Title: Beta-adducin (Add2), Rattus norvegicus

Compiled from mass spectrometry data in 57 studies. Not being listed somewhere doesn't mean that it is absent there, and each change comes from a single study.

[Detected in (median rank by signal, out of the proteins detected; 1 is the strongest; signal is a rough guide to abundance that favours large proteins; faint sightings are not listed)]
blood  rank 67 of 1400 (1 study)
medial prefrontal cortex  rank 190 of 4500 (1 study)
medial amygdala  rank 210 of 4500 (1 study)
visual cortex  rank 150 of 1900 (1 study)
INS-1E cells  rank 340 of 10000 (1 study)
lateral septum  rank 210 of 3800 (1 study)
hippocampus  rank 300 of 4000 (11 studies, middle half 280 to 350)
cortical neurons  rank 280 of 3300 (2 studies, 200 to 360)
neocortex  rank 280 of 3300 (1 study)
cerebellum molecular layer  rank 380 of 5100 (1 study)
frontal cortex  rank 450 of 5800 (2 studies, 170 to 740)
cerebellar white matter  rank 420 of 4900 (1 study)
nucleus accumbens  rank 480 of 5900 (2 studies, 360 to 610)
brain  rank 460 of 3200 (9 studies, middle half 360 to 540)
spinal cord  rank 640 of 5500 (4 studies, 450 to 1100)
cerebral cortex  rank 550 of 3900 (1 study)
trigeminal ganglion  rank 620 of 4800 (1 study)
neurointermediate lobe of pituitary  rank 1200 of 7400 (2 studies, 1000 to 1300)
spinal dorsal horn  rank 710 of 1700 (1 study)
primitive heart tube  rank 2000 of 7100 (1 study)
spleen  rank 1500 of 2600 (1 study)
kidney  rank 1600 of 2700 (1 study)
right atrium  rank 2400 of 5700 (1 study)
heart primordium  rank 2800 of 7200 (1 study)
left atrium  rank 2700 of 5600 (1 study)
lung  rank 3100 of 7600 (2 studies, 2600 to 3700)
heart  rank 2900 of 4600 (3 studies, 2500 to 3000)
right ventricle  rank 3300 of 5300 (1 study)
liver  rank 3200 of 4700 (2 studies, 1500 to 4800)
left ventricle  rank 3500 of 5400 (1 study)

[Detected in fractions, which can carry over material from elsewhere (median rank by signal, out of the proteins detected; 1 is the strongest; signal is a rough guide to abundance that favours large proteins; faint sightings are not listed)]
INS-1E cells, nucleus  rank 49 of 9300 (1 study)
INS-1E cells, cytoplasm  rank 330 of 6800 (1 study)
hippocampus, synaptoneurosomes  rank 270 of 3800 (1 study)
cultured neurons, membranes  rank 210 of 2300 (1 study)
prefrontal cortex, synaptosomes  rank 290 of 1800 (1 study)
hippocampus, synaptosomes  rank 330 of 2100 (1 study)
striatum, membranes  rank 370 of 2400 (1 study)
prefrontal cortex, cytosol  rank 260 of 1200 (2 studies, 260 to 270)
right ventricle, mitochondria  rank 490 of 2500 (1 study)
frontal cortex, synaptosomes  rank 850 of 6700 (1 study)
INS-1E cells, membranes  rank 1300 of 9300 (1 study)

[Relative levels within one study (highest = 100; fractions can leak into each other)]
brain 100, heart 9, spleen 9, lung 5
fractions of INS-1E cells: nucleus 100, cytoplasm 15, whole 11, membranes 2

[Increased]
left ventricular myocardium of adult male Sprague-Dawley rats; 4 h after 13.5 min ischemia-reperfusion vs early time point, without preconditioning: 1.7x (n=8)

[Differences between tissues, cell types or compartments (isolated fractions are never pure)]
Rattus norvegicus; brain vs liver: quantified only in brain (n=3)
femoral bone tissue of rats; defect callus with scaffold vs contralateral bone, non-diabetic rats, 21 days: 1.8x lower (n=4)
femoral bone tissue of rats; defect callus with scaffold vs contralateral bone, diabetic rats, 21 days: 1.9x lower (n=4)
Rattus norvegicus INS-1E cells; membrane fraction vs total lysate: 5.7x lower (n=3)
Rattus norvegicus INS-1E cells; nucleus vs total lysate: 8.1x higher (n=3)
heart tissue of rats; left atrium vs left ventricle: 2.3x higher (n=3)
Rattus norvegicus; liver vs brain: 14x lower (n=8, technical repeats)
Rattus norvegicus; lung vs kidney: quantified only in lung (n=4)
heart tissue of rats; right atrium vs right ventricle: 1.6x higher (n=3)